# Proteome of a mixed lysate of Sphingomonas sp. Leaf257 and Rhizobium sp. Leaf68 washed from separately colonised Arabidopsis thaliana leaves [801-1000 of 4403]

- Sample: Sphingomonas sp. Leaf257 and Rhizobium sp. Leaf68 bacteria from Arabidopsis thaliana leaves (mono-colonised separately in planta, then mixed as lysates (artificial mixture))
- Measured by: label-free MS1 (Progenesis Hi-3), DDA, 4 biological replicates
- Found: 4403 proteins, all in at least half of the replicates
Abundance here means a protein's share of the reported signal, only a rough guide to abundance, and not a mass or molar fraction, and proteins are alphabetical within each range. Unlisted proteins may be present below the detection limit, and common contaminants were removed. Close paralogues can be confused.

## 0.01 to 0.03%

| id | protein | organism |
| --- | --- | --- |
| 1736231.3.peg.1037 | Inosine-5'-monophosphate dehydrogenase (EC 1.1.1.205) / CBS domain | Rhizobium sp. Leaf68 |
| 1736231.3.peg.1048 | Putrescine ABC transporter putrescine-binding protein PotF (TC 3.A.1.11.2) | Rhizobium sp. Leaf68 |
| 1736231.3.peg.1115 | Flagellin protein FlaA | Rhizobium sp. Leaf68 |
| 1736231.3.peg.1151 | Aldehyde dehydrogenase B (EC 1.2.1.22) | Rhizobium sp. Leaf68 |
| 1736231.3.peg.119 | S-formylglutathione hydrolase (EC 3.1.2.12) | Rhizobium sp. Leaf68 |
| 1736231.3.peg.1251 | Lysyl-tRNA synthetase (class II) (EC 6.1.1.6) | Rhizobium sp. Leaf68 |
| 1736231.3.peg.1365 | Glycogen phosphorylase (EC 2.4.1.1) | Rhizobium sp. Leaf68 |
| 1736231.3.peg.1497 | Inositol-1-monophosphatase (EC 3.1.3.25) | Rhizobium sp. Leaf68 |
| 1736231.3.peg.1502 | LSU ribosomal protein L31p @ LSU ribosomal protein L31p, zinc-independent | Rhizobium sp. Leaf68 |
| 1736231.3.peg.1543 | Cell division-associated, ATP-dependent zinc metalloprotease FtsH | Rhizobium sp. Leaf68 |
| 1736231.3.peg.1561 | DNA protection during starvation protein | Rhizobium sp. Leaf68 |
| 1736231.3.peg.161 | Glycine dehydrogenase [decarboxylating] (glycine cleavage system P protein) (EC 1.4.4.2) | Rhizobium sp. Leaf68 |
| 1736231.3.peg.1712 | 5-hydroxyisourate hydrolase (EC 3.5.2.17) | Rhizobium sp. Leaf68 |
| 1736231.3.peg.1813 | GTP-binding and nucleic acid-binding protein YchF | Rhizobium sp. Leaf68 |
| 1736231.3.peg.1826 | Ribose-phosphate pyrophosphokinase (EC 2.7.6.1) | Rhizobium sp. Leaf68 |
| 1736231.3.peg.1835 | Pyrroline-5-carboxylate reductase (EC 1.5.1.2) | Rhizobium sp. Leaf68 |
| 1736231.3.peg.1840 | hypothetical protein | Rhizobium sp. Leaf68 |
| 1736231.3.peg.1875 | Carbamoyl-phosphate synthase large chain (EC 6.3.5.5) | Rhizobium sp. Leaf68 |
| 1736231.3.peg.197 | Threonyl-tRNA synthetase (EC 6.1.1.3) | Rhizobium sp. Leaf68 |
| 1736231.3.peg.2093 | SSU ribosomal protein S14p (S29e) @ SSU ribosomal protein S14p (S29e), zinc-independent | Rhizobium sp. Leaf68 |
| 1736231.3.peg.2386 | NADH-UBIQUINONE OXIDOREDUCTASE 18 KD SUBUNIT (EC 1.6.5.3) (EC 1.6.99.3) | Rhizobium sp. Leaf68 |
| 1736231.3.peg.2390 | ABC-type antimicrobial peptide transport system, permease component | Rhizobium sp. Leaf68 |
| 1736231.3.peg.2408 | Phosphoribosylformylglycinamidine synthase, synthetase subunit (EC 6.3.5.3) | Rhizobium sp. Leaf68 |
| 1736231.3.peg.2415 | Monophosphatase-like protein | Rhizobium sp. Leaf68 |
| 1736231.3.peg.2459 | Thiol peroxidase, Bcp-type (EC 1.11.1.15) | Rhizobium sp. Leaf68 |
| 1736231.3.peg.2492 | Glycerol ABC transporter, substrate-binding protein GlpV | Rhizobium sp. Leaf68 |
| 1736231.3.peg.2550 | Transcriptional regulator, RpiR family | Rhizobium sp. Leaf68 |
| 1736231.3.peg.258 | Homoserine dehydrogenase (EC 1.1.1.3) | Rhizobium sp. Leaf68 |
| 1736231.3.peg.265 | Alcohol dehydrogenase (EC 1.1.1.1) | Rhizobium sp. Leaf68 |
| 1736231.3.peg.286 | Glutathione reductase (EC 1.8.1.7) | Rhizobium sp. Leaf68 |
| 1736231.3.peg.3056 | Heat shock protein GrpE | Rhizobium sp. Leaf68 |
| 1736231.3.peg.3062 | 2-methoxy-6-polyprenyl-1,4-benzoquinol methylase (EC 2.1.1.201) | Rhizobium sp. Leaf68 |
| 1736231.3.peg.3099 | Glucokinase (EC 2.7.1.2) | Rhizobium sp. Leaf68 |
| 1736231.3.peg.3107 | Fructose ABC transporter, ATP-binding component FrcA | Rhizobium sp. Leaf68 |
| 1736231.3.peg.3145 | Peptide-methionine (S)-S-oxide reductase MsrA (EC 1.8.4.11) | Rhizobium sp. Leaf68 |
| 1736231.3.peg.3285 | 6,7-dimethyl-8-ribityllumazine synthase (EC 2.5.1.78) | Rhizobium sp. Leaf68 |
| 1736231.3.peg.3395 | General stress protein | Rhizobium sp. Leaf68 |
| 1736231.3.peg.3448 | Flavin-containing monooxygenase | Rhizobium sp. Leaf68 |
| 1736231.3.peg.3539 | D-amino acid dehydrogenase (EC 1.4.99.6) | Rhizobium sp. Leaf68 |
| 1736231.3.peg.36 | Peptidyl-prolyl cis-trans isomerase (EC 5.2.1.8) | Rhizobium sp. Leaf68 |
| 1736231.3.peg.372 | Acetyltransferase, GNAT family | Rhizobium sp. Leaf68 |
| 1736231.3.peg.3720 | GTP-binding protein TypA/BipA | Rhizobium sp. Leaf68 |
| 1736231.3.peg.3724 | Oxidoreductase | Rhizobium sp. Leaf68 |
| 1736231.3.peg.3733 | Mlr4354 like protein | Rhizobium sp. Leaf68 |
| 1736231.3.peg.3742 | hypothetical protein that often co-occurs with aconitase | Rhizobium sp. Leaf68 |
| 1736231.3.peg.3800 | Transcriptional regulator | Rhizobium sp. Leaf68 |
| 1736231.3.peg.3914 | Nitroreductase family protein | Rhizobium sp. Leaf68 |
| 1736231.3.peg.3919 | Tryptophan synthase beta chain (EC 4.2.1.20) | Rhizobium sp. Leaf68 |
| 1736231.3.peg.41 | hypothetical protein | Rhizobium sp. Leaf68 |
| 1736231.3.peg.4119 | Protein translocase subunit SecA | Rhizobium sp. Leaf68 |
| 1736231.3.peg.4121 | Glutamate N-acetyltransferase (EC 2.3.1.35) @ N-acetylglutamate synthase (EC 2.3.1.1) | Rhizobium sp. Leaf68 |
| 1736231.3.peg.4132 | hypothetical protein | Rhizobium sp. Leaf68 |
| 1736231.3.peg.4134 | Aspartokinase (EC 2.7.2.4) | Rhizobium sp. Leaf68 |
| 1736231.3.peg.4143 | Glutathione synthetase (EC 6.3.2.3) | Rhizobium sp. Leaf68 |
| 1736231.3.peg.4188 | D-3-phosphoglycerate dehydrogenase (EC 1.1.1.95) | Rhizobium sp. Leaf68 |
| 1736231.3.peg.424 | NADH-ubiquinone oxidoreductase chain E (EC 1.6.5.3) | Rhizobium sp. Leaf68 |
| 1736231.3.peg.426 | NADH-ubiquinone oxidoreductase chain D (EC 1.6.5.3) | Rhizobium sp. Leaf68 |
| 1736231.3.peg.429 | NADH-ubiquinone oxidoreductase chain B (EC 1.6.5.3) | Rhizobium sp. Leaf68 |
| 1736231.3.peg.4310 | hypothetical protein | Rhizobium sp. Leaf68 |
| 1736231.3.peg.4384 | Chaperone protein ClpB (ATP-dependent unfoldase) | Rhizobium sp. Leaf68 |
| 1736231.3.peg.4387 | TRAP transporter solute receptor, unknown substrate 6 | Rhizobium sp. Leaf68 |
| 1736231.3.peg.4405 | Hydroxyacylglutathione hydrolase (EC 3.1.2.6) | Rhizobium sp. Leaf68 |
| 1736231.3.peg.4549 | Polyphosphate kinase 2 (EC 2.7.4.1) | Rhizobium sp. Leaf68 |
| 1736231.3.peg.4608 | hypothetical protein | Rhizobium sp. Leaf68 |
| 1736231.3.peg.4614 | Glucose-6-phosphate isomerase (EC 5.3.1.9) | Rhizobium sp. Leaf68 |
| 1736231.3.peg.499 | hypothetical protein | Rhizobium sp. Leaf68 |
| 1736231.3.peg.546 | Cytosol aminopeptidase PepA (EC 3.4.11.1) | Rhizobium sp. Leaf68 |
| 1736231.3.peg.560 | 3-oxoacyl-[acyl-carrier protein] reductase (EC 1.1.1.100), FadG | Rhizobium sp. Leaf68 |
| 1736231.3.peg.578 | Alanine racemase (EC 5.1.1.1) | Rhizobium sp. Leaf68 |
| 1736231.3.peg.626 | DNA-directed RNA polymerase omega subunit (EC 2.7.7.6) | Rhizobium sp. Leaf68 |
| 1736231.3.peg.634 | Soluble lytic murein transglycosylase (EC 4.2.2.n1) | Rhizobium sp. Leaf68 |
| 1736231.3.peg.641 | hypothetical protein | Rhizobium sp. Leaf68 |
| 1736231.3.peg.768 | Protease II (EC 3.4.21.83) | Rhizobium sp. Leaf68 |
| 1736231.3.peg.903 | Enoyl-[acyl-carrier-protein] reductase | Rhizobium sp. Leaf68 |
| 1736231.3.peg.98 | ATP-dependent Clp protease ATP-binding subunit ClpA | Rhizobium sp. Leaf68 |
| 1736231.3.peg.991 | TldE protein, part of TldE/TldD proteolytic complex | Rhizobium sp. Leaf68 |
| 1736309.3.peg.110 | Fructose-1,6-bisphosphatase, type I (EC 3.1.3.11) | Sphingomonas sp. Leaf257 |
| 1736309.3.peg.1111 | Galactitol-1-phosphate 5-dehydrogenase (EC 1.1.1.251) | Sphingomonas sp. Leaf257 |
| 1736309.3.peg.1253 | Putative oxidoreductase | Sphingomonas sp. Leaf257 |
| 1736309.3.peg.1255 | hypothetical protein | Sphingomonas sp. Leaf257 |
| 1736309.3.peg.128 | Isocitrate lyase (EC 4.1.3.1) | Sphingomonas sp. Leaf257 |
| 1736309.3.peg.1348 | Catalase-like heme-binding protein | Sphingomonas sp. Leaf257 |
| 1736309.3.peg.1409 | Glutathione synthetase (EC 6.3.2.3) | Sphingomonas sp. Leaf257 |
| 1736309.3.peg.1416 | hypothetical protein | Sphingomonas sp. Leaf257 |
| 1736309.3.peg.1455 | Protein translocase subunit SecF | Sphingomonas sp. Leaf257 |
| 1736309.3.peg.1465 | hypothetical protein | Sphingomonas sp. Leaf257 |
| 1736309.3.peg.1537 | hypothetical protein | Sphingomonas sp. Leaf257 |
| 1736309.3.peg.1644 | hypothetical protein | Sphingomonas sp. Leaf257 |
| 1736309.3.peg.1647 | 3-hydroxyacyl-CoA dehydrogenase [fadN-fadA-fadE operon] (EC 1.1.1.35) / Enoyl-CoA hydratase [fadN-fadA-fadE operon] (EC 4.2.1.17) | Sphingomonas sp. Leaf257 |
| 1736309.3.peg.1665 | Transcription elongation factor GreA | Sphingomonas sp. Leaf257 |
| 1736309.3.peg.1772 | alkaline phosphatase, putative | Sphingomonas sp. Leaf257 |
| 1736309.3.peg.1803 | Aspartyl-tRNA(Asn) amidotransferase subunit C (EC 6.3.5.6) @ Glutamyl-tRNA(Gln) amidotransferase subunit C (EC 6.3.5.7) | Sphingomonas sp. Leaf257 |
| 1736309.3.peg.1845 | hypothetical protein | Sphingomonas sp. Leaf257 |
| 1736309.3.peg.1853 | hypothetical protein | Sphingomonas sp. Leaf257 |
| 1736309.3.peg.1862 | hypothetical protein | Sphingomonas sp. Leaf257 |
| 1736309.3.peg.1868 | UDP-N-acetylmuramate--L-alanine ligase (EC 6.3.2.8) | Sphingomonas sp. Leaf257 |
| 1736309.3.peg.1869 | UDP-N-acetylglucosamine--N-acetylmuramyl-(pentapeptide) pyrophosphoryl-undecaprenol N-acetylglucosamine transferase (EC 2.4.1.227) | Sphingomonas sp. Leaf257 |
| 1736309.3.peg.1921 | hypothetical protein | Sphingomonas sp. Leaf257 |
| 1736309.3.peg.1931 | Exoenzymes regulatory protein AepA precursor | Sphingomonas sp. Leaf257 |
| 1736309.3.peg.1955 | Ribose-5-phosphate isomerase A (EC 5.3.1.6) | Sphingomonas sp. Leaf257 |
| 1736309.3.peg.1981 | putative secreted protein | Sphingomonas sp. Leaf257 |
| 1736309.3.peg.2010 | Glycyl-tRNA synthetase beta chain (EC 6.1.1.14) | Sphingomonas sp. Leaf257 |
| 1736309.3.peg.2011 | Glycyl-tRNA synthetase alpha chain (EC 6.1.1.14) | Sphingomonas sp. Leaf257 |
| 1736309.3.peg.2202 | Glycosyltransferase | Sphingomonas sp. Leaf257 |
| 1736309.3.peg.2214 | dTDP-glucose 4,6-dehydratase (EC 4.2.1.46) | Sphingomonas sp. Leaf257 |
| 1736309.3.peg.2216 | hypothetical protein | Sphingomonas sp. Leaf257 |
| 1736309.3.peg.2325 | Soluble lytic murein transglycosylase (EC 4.2.2.n1) | Sphingomonas sp. Leaf257 |
| 1736309.3.peg.2326 | 4-hydroxy-tetrahydrodipicolinate synthase (EC 4.3.3.7) | Sphingomonas sp. Leaf257 |
| 1736309.3.peg.2385 | Nitrogen regulation protein NtrX | Sphingomonas sp. Leaf257 |
| 1736309.3.peg.2440 | Uncharacterized MFS-type transporter | Sphingomonas sp. Leaf257 |
| 1736309.3.peg.2478 | Phosphate regulon transcriptional regulatory protein PhoB (SphR) | Sphingomonas sp. Leaf257 |
| 1736309.3.peg.2518 | ADP-ribose pyrophosphatase of COG1058 family (EC 3.6.1.13) | Sphingomonas sp. Leaf257 |
| 1736309.3.peg.2538 | hypothetical protein | Sphingomonas sp. Leaf257 |
| 1736309.3.peg.2545 | beta-glucosidase (EC 3.2.1.21) | Sphingomonas sp. Leaf257 |
| 1736309.3.peg.2567 | TonB-dependent receptor | Sphingomonas sp. Leaf257 |
| 1736309.3.peg.2616 | TonB-dependent receptor | Sphingomonas sp. Leaf257 |
| 1736309.3.peg.2638 | hypothetical protein | Sphingomonas sp. Leaf257 |
| 1736309.3.peg.2755 | hypothetical protein | Sphingomonas sp. Leaf257 |
| 1736309.3.peg.2759 | hypothetical protein | Sphingomonas sp. Leaf257 |
| 1736309.3.peg.2765 | TonB-dependent receptor | Sphingomonas sp. Leaf257 |
| 1736309.3.peg.2791 | Two-component transcriptional response regulator, LuxR family | Sphingomonas sp. Leaf257 |
| 1736309.3.peg.2793 | hypothetical protein | Sphingomonas sp. Leaf257 |
| 1736309.3.peg.2794 | DNA gyrase subunit B (EC 5.99.1.3) | Sphingomonas sp. Leaf257 |
| 1736309.3.peg.2805 | Nitrilotriacetate monooxygenase component B (EC 1.14.13.-) | Sphingomonas sp. Leaf257 |
| 1736309.3.peg.2836 | hypothetical protein | Sphingomonas sp. Leaf257 |
| 1736309.3.peg.2856 | NAD-specific glutamate dehydrogenase (EC 1.4.1.2), large form | Sphingomonas sp. Leaf257 |
| 1736309.3.peg.2931 | Alcohol dehydrogenase (EC 1.1.1.1) | Sphingomonas sp. Leaf257 |
| 1736309.3.peg.2961 | Peptidase M28 | Sphingomonas sp. Leaf257 |
| 1736309.3.peg.2970 | hypothetical protein | Sphingomonas sp. Leaf257 |
| 1736309.3.peg.2979 | Diaminohydroxyphosphoribosylaminopyrimidine deaminase (EC 3.5.4.26) / 5-amino-6-(5-phosphoribosylamino)uracil reductase (EC 1.1.1.193) | Sphingomonas sp. Leaf257 |
| 1736309.3.peg.2980 | Riboflavin synthase eubacterial/eukaryotic (EC 2.5.1.9) | Sphingomonas sp. Leaf257 |
| 1736309.3.peg.2982 | 6,7-dimethyl-8-ribityllumazine synthase (EC 2.5.1.78) | Sphingomonas sp. Leaf257 |
| 1736309.3.peg.2995 | Biosynthetic Aromatic amino acid aminotransferase beta (EC 2.6.1.57) @ Histidinol-phosphate aminotransferase (EC 2.6.1.9) | Sphingomonas sp. Leaf257 |
| 1736309.3.peg.3011 | LSU ribosomal protein L20p | Sphingomonas sp. Leaf257 |
| 1736309.3.peg.3078 | Metal-dependent hydrolase YbeY, involved in rRNA and/or ribosome maturation and assembly | Sphingomonas sp. Leaf257 |
| 1736309.3.peg.3098 | Peptide chain release factor 2 | Sphingomonas sp. Leaf257 |
| 1736309.3.peg.3116 | 3-mercaptopyruvate sulfurtransferase (EC 2.8.1.2) | Sphingomonas sp. Leaf257 |
| 1736309.3.peg.3248 | Efflux transport system, outer membrane factor (OMF) lipoprotein | Sphingomonas sp. Leaf257 |
| 1736309.3.peg.3256 | Periplasmic aromatic aldehyde oxidoreductase, iron-sulfur subunit YagT | Sphingomonas sp. Leaf257 |
| 1736309.3.peg.3281 | D-3-phosphoglycerate dehydrogenase (EC 1.1.1.95) | Sphingomonas sp. Leaf257 |
| 1736309.3.peg.3283 | hypothetical protein | Sphingomonas sp. Leaf257 |
| 1736309.3.peg.3294 | 23S rRNA (guanosine(2251)-2'-O)-methyltransferase (EC 2.1.1.185) | Sphingomonas sp. Leaf257 |
| 1736309.3.peg.3367 | Sulfate adenylyltransferase subunit 1 (EC 2.7.7.4) / Adenylylsulfate kinase (EC 2.7.1.25) | Sphingomonas sp. Leaf257 |
| 1736309.3.peg.3419 | Glutathione S-transferase (EC 2.5.1.18) | Sphingomonas sp. Leaf257 |
| 1736309.3.peg.3439 | CTP synthase (EC 6.3.4.2) | Sphingomonas sp. Leaf257 |
| 1736309.3.peg.3453 | 3-oxoacyl-[acyl-carrier protein] reductase (EC 1.1.1.100), FadG | Sphingomonas sp. Leaf257 |
| 1736309.3.peg.3471 | hypothetical protein | Sphingomonas sp. Leaf257 |
| 1736309.3.peg.353 | ATP synthase delta chain (EC 3.6.3.14) | Sphingomonas sp. Leaf257 |
| 1736309.3.peg.3530 | Seryl-tRNA synthetase (EC 6.1.1.11) | Sphingomonas sp. Leaf257 |
| 1736309.3.peg.3534 | Tyrosyl-tRNA synthetase (EC 6.1.1.1) | Sphingomonas sp. Leaf257 |
| 1736309.3.peg.3685 | NADH-ubiquinone oxidoreductase chain I (EC 1.6.5.3) | Sphingomonas sp. Leaf257 |
| 1736309.3.peg.3694 | Inositol-1-monophosphatase (EC 3.1.3.25) | Sphingomonas sp. Leaf257 |
| 1736309.3.peg.3724 | Dipeptidyl carboxypeptidase Dcp (EC 3.4.15.5) | Sphingomonas sp. Leaf257 |
| 1736309.3.peg.3767 | Predicted sucrose-specific TonB-dependent receptor | Sphingomonas sp. Leaf257 |
| 1736309.3.peg.3802 | Tol biopolymer transport system, TolR protein | Sphingomonas sp. Leaf257 |
| 1736309.3.peg.381 | Translation initiation factor 1 | Sphingomonas sp. Leaf257 |
| 1736309.3.peg.3861 | Putative peptidase | Sphingomonas sp. Leaf257 |
| 1736309.3.peg.3864 | DNA-directed RNA polymerase omega subunit (EC 2.7.7.6) | Sphingomonas sp. Leaf257 |
| 1736309.3.peg.3900 | Leucyl-tRNA synthetase (EC 6.1.1.4) | Sphingomonas sp. Leaf257 |
| 1736309.3.peg.3918 | hypothetical protein | Sphingomonas sp. Leaf257 |
| 1736309.3.peg.3921 | Transcription termination factor Rho | Sphingomonas sp. Leaf257 |
| 1736309.3.peg.3943 | 4Fe-4S dicluster fused with DUF3470 | Sphingomonas sp. Leaf257 |
| 1736309.3.peg.3958 | Cell division integral membrane protein, YggT and half-length relatives | Sphingomonas sp. Leaf257 |
| 1736309.3.peg.4010 | TonB-dependent receptor | Sphingomonas sp. Leaf257 |
| 1736309.3.peg.4027 | hypothetical protein | Sphingomonas sp. Leaf257 |
| 1736309.3.peg.4234 | Phosphatidylserine decarboxylase (EC 4.1.1.65) | Sphingomonas sp. Leaf257 |
| 1736309.3.peg.4239 | Valyl-tRNA synthetase (EC 6.1.1.9) | Sphingomonas sp. Leaf257 |
| 1736309.3.peg.459 | ATP-dependent Clp protease ATP-binding subunit ClpA | Sphingomonas sp. Leaf257 |
| 1736309.3.peg.466 | S-adenosylmethionine:tRNA ribosyltransferase-isomerase (EC 2.4.99.17) | Sphingomonas sp. Leaf257 |
| 1736309.3.peg.47 | Tim44-like domain protein | Sphingomonas sp. Leaf257 |
| 1736309.3.peg.48 | Protein-export protein SecB (maintains pre-export unfolded state) | Sphingomonas sp. Leaf257 |
| 1736309.3.peg.493 | Chorismate synthase (EC 4.2.3.5) | Sphingomonas sp. Leaf257 |
| 1736309.3.peg.50 | Tryptophanyl-tRNA synthetase (EC 6.1.1.2) | Sphingomonas sp. Leaf257 |
| 1736309.3.peg.506 | hypothetical protein | Sphingomonas sp. Leaf257 |
| 1736309.3.peg.513 | 2,3,4,5-tetrahydropyridine-2,6-dicarboxylate N-succinyltransferase (EC 2.3.1.117) | Sphingomonas sp. Leaf257 |
| 1736309.3.peg.520 |  | Sphingomonas sp. Leaf257 |
| 1736309.3.peg.55 | 2-methoxy-6-polyprenyl-1,4-benzoquinol methylase (EC 2.1.1.201) | Sphingomonas sp. Leaf257 |
| 1736309.3.peg.56 | Ubiquinone biosynthesis regulatory protein kinase UbiB | Sphingomonas sp. Leaf257 |
| 1736309.3.peg.668 | hypothetical protein | Sphingomonas sp. Leaf257 |
| 1736309.3.peg.682 | TldE protein, part of TldE/TldD proteolytic complex | Sphingomonas sp. Leaf257 |
| 1736309.3.peg.691 | hypothetical protein | Sphingomonas sp. Leaf257 |
| 1736309.3.peg.693 | Cell division-associated, ATP-dependent zinc metalloprotease FtsH | Sphingomonas sp. Leaf257 |
| 1736309.3.peg.705 | hypothetical protein | Sphingomonas sp. Leaf257 |
| 1736309.3.peg.716 | hypothetical protein | Sphingomonas sp. Leaf257 |
| 1736309.3.peg.717 | hypothetical protein | Sphingomonas sp. Leaf257 |
| 1736309.3.peg.719 | hypothetical protein | Sphingomonas sp. Leaf257 |
| 1736309.3.peg.725 | Coproporphyrinogen III oxidase, aerobic (EC 1.3.3.3) | Sphingomonas sp. Leaf257 |
| 1736309.3.peg.733 | Alkaline phosphodiesterase I (EC 3.1.4.1) / Nucleotide pyrophosphatase (EC 3.6.1.9) | Sphingomonas sp. Leaf257 |
| 1736309.3.peg.74 | 2-keto-3-deoxy-D-arabino-heptulosonate-7-phosphate synthase II (EC 2.5.1.54) | Sphingomonas sp. Leaf257 |
| 1736309.3.peg.748 | hypothetical protein | Sphingomonas sp. Leaf257 |
| 1736309.3.peg.796 | Peptide transport system permease protein sapC (TC 3.A.1.5.5) | Sphingomonas sp. Leaf257 |
| 1736309.3.peg.838 | N-carbamoylputrescine amidase (EC 3.5.1.53) | Sphingomonas sp. Leaf257 |
| 1736309.3.peg.891 | Phosphoribosylamine--glycine ligase (EC 6.3.4.13) | Sphingomonas sp. Leaf257 |
| 1736309.3.peg.892 | hypothetical protein | Sphingomonas sp. Leaf257 |
| 1736309.3.peg.907 | Prolipoprotein diacylglyceryl transferase | Sphingomonas sp. Leaf257 |
| 1736309.3.peg.911 | Methionine gamma-lyase (EC 4.4.1.11) | Sphingomonas sp. Leaf257 |
| 1736309.3.peg.971 | Diaminopimelate decarboxylase (EC 4.1.1.20) | Sphingomonas sp. Leaf257 |
| 1736309.3.peg.973 | Argininosuccinate lyase (EC 4.3.2.1) | Sphingomonas sp. Leaf257 |
| 1736309.3.peg.981 | Putative Zn-dependent protease | Sphingomonas sp. Leaf257 |
| 1736309.3.peg.994 | Bacterial ribosome SSU maturation protein RimP | Sphingomonas sp. Leaf257 |